# General transcription and DNA repair factor IIH helicase subunit XPD (Ercc2), Mus musculus

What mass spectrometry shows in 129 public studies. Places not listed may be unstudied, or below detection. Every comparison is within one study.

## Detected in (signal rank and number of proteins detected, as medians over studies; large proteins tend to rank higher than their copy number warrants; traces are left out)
- round spermatids; #1300 of 6100 (2 studies, 1200 to 1500)
- spermatocytes; #1900 of 7000 (1 study)
- N9 microglia; #1800 of 6300 (1 study)
- testis; #2100 of 6600 (6 studies, 1400 to 4000)
- Hepa 1-6 cells; #2300 of 7800 (1 study)
- NSC-34 cells; #2400 of 6300 (1 study)
- naive CD4+ T cells; #1900 of 4200 (2 studies, 1300 to 2600)
- spermatogonia; #2400 of 5900 (2 studies, 1700 to 3100)
- embryo head; #2800 of 7400 (1 study)
- B16-F10 cells; #2800 of 7400 (1 study)
- activated CD4+ T cells; #2300 of 4600 (2 studies, 2200 to 2300)
- activated B cells; #3100 of 7800 (2 studies, 2800 to 3500)
- colon (Mus musculus with Citrobacter rodentium); #2500 of 4700 (1 study)
- liver sinusoidal endothelial cells; #2900 of 6500 (1 study)
- Th2 cells; #3100 of 7200 (2 studies, 3000 to 3200)
- spleen B cells; #2800 of 5900 (2 studies, 2700 to 3000)
- colon epithelial cells; #3200 of 7300 (2 studies, 3000 to 3400)
- LLC cells; #2900 of 5500 (1 study)
- hepatocytes; #3400 of 7700 (2 studies, 2500 to 4400)
- peritoneal macrophages; #3200 of 6800 (1 study)
- cytotoxic T cells; #3200 of 6600 (5 studies, 1300 to 4000)
- cortical astrocytes; #3300 of 6500 (1 study)
- retina; #3500 of 7300 (1 study)
- B cells; #3400 of 6800 (2 studies, 3100 to 3700)
- CD8+ T cells; #3500 of 6900 (9 studies, middle half 3100 to 3900)
- immortalized bone marrow-derived macrophages; #3100 of 5400 (2 studies, 2600 to 3700)
- brown adipose tissue; #2900 of 4700 (1 study)
- kidney tubules; #3500 of 6600 (1 study)
- embryonic stem cells; #3600 of 7000 (8 studies, middle half 3300 to 3900)
- hepatoma cells; #4000 of 8600 (1 study)
- CD4+ T cells; #3700 of 7100 (5 studies, 2900 to 4900)
- naive CD8+ T cells; #3000 of 4700 (2 studies, 2500 to 3500)
- thymus; #3900 of 7900 (2 studies, 3400 to 4300)
- bone marrow-derived macrophages; #3900 of 8000 (2 studies, 3000 to 4900)
- blood progenitor cells; #4000 of 8300 (1 study)
- immortalized macrophages; #3100 of 4900 (1 study)
- hematopoietic progenitor cells; #3600 of 6600 (1 study)
- ovary; #3500 of 5900 (1 study)
- BMA3.1A7 cells; #3400 of 5500 (1 study)
- T cells; #3700 of 6800 (2 studies, 3600 to 3900)
- muscle stem cells; #3800 of 6900 (1 study)
- ileum; #3600 of 6100 (1 study)
- ML-1 cells; #3900 of 7000 (1 study)
- BV-2 cells; #4200 of 8100 (1 study)
- somites; #4100 of 7500 (1 study)
- distal colon; #3700 of 6000 (1 study)
- marginal zone B cells; #3300 of 4900 (1 study)
- Th17 cells; #3700 of 6000 (1 study)
- splenic marginal zone B cells; #3300 of 4900 (1 study)
- proximal colon; #3700 of 5900 (1 study)
- RAW264.7 cells; #3700 of 5700 (2 studies, 3300 to 4100)
- anterior presomitic mesoderm; #4200 of 7500 (1 study)
- MutuDC cells; #3900 of 6400 (1 study)
- IMG microglial cells; #4400 of 7700 (2 studies, 4000 to 4700)
- pancreatic cancer cells; #4200 of 7100 (1 study)
- posterior presomitic mesoderm; #4300 of 7400 (1 study)
- lymph node T cells; #4200 of 7000 (1 study)
- fibroblasts; #4500 of 7900 (1 study)
- microglia; #4300 of 7200 (2 studies, 4000 to 4700)
- cortical neurons; #4300 of 6900 (3 studies, 3300 to 5300)
- cerebral cortex; #4400 of 7200 (3 studies, 4300 to 5300)
- liver; #4400 of 7200 (14 studies, middle half 3700 to 5100)
- lung tumor; #3900 of 5500 (1 study)
- AML cells; #3900 of 5600 (1 study)
- embryo; #4000 of 5700 (1 study)
- embryonic fibroblasts; #4800 of 8300 (4 studies, 4400 to 5000)
- cerebellum; #4100 of 6000 (1 study)
- NIH-3T3 cells; #4400 of 6800 (1 study)
- glomeruli; #5300 of 9700 (1 study)
- spleen; #5000 of 8600 (3 studies, 4600 to 5000)
- MH22a cells; #4300 of 6300 (1 study)
- colon epithelium (Mus musculus with Citrobacter rodentium); #4400 of 6300 (1 study)
- bone marrow inflammatory monocytes; #4500 of 6700 (1 study)
- podocytes; #4800 of 7400 (1 study)
- spinal cord macrophages; #5400 of 8400 (1 study)
- striatum; #5500 of 8800 (1 study)
- spinal cord stem cell cultures; #5200 of 7700 (1 study)
- kidney; #5400 of 7900 (3 studies, 4500 to 5500)
- brain; #6100 of 9700 (2 studies, 6000 to 6100)
- primary neurons; #6100 of 9200 (1 study)

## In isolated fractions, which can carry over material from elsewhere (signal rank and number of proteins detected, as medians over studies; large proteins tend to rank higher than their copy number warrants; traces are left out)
- pachytene/diplotene/diakinesis spermatocytes, chromatin; #460 of 2000 (1 study)

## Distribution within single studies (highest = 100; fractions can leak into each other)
- BV-2 cells 100, microglia 97, cultured microglia 33

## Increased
- quizartinib (24 h) vs untreated, in mouse Ba/F3 cells expressing FLT3-ITD with the insertion in the juxtamembrane domain: 1.5x (n=4)
- day 3 vs day 0 of reprogramming, wild-type, in mouse embryonic fibroblasts and early iPSC colonies during reprogramming with Yamanaka factors: 2.7x (n=3)
- day 3 vs day 0 of reprogramming, CYLD-deficient, in mouse embryonic fibroblasts and early iPSC colonies during reprogramming with Yamanaka factors: 2.4x (n=3)

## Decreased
- 48 h of epiblast-like cell induction vs untreated, in mouse embryonic stem cells (E14TG2a) differentiated towards epiblast-like cells: 1.6x (n=4)
- 72 h of epiblast-like cell induction vs untreated, in mouse embryonic stem cells (E14TG2a) differentiated towards epiblast-like cells: 1.6x (n=4)
- 48 h vs 0 h, in mouse embryonic stem cell-derived gastruloids: 1.5x (n=3)
- 4 weeks vs 1 week of age, in kidney of C57BL/6J mice: 1.5x (n=10)
- IL-4 vs untreated, in cultured primary mouse mast cells: quantified only in untreated (n=4)
- IgE and IL-4 vs untreated, in cultured primary mouse mast cells: quantified only in untreated (n=4)
- IgE and IL-33 vs untreated, in cultured primary mouse mast cells: 2.5x (n=4)
- IL-4 and IL-33 vs untreated, in cultured primary mouse mast cells: quantified only in untreated (n=4)
- postnatal day 5 vs day 2, in oocytes isolated from mouse ovaries: 2.3x (n=6)

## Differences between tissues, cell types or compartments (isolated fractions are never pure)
- nucleus vs whole cell input, in mouse neural stem cells: 1.8x higher (n=4)
- nucleus vs cytosol, in mouse neural stem cells: 1.9x higher (n=4)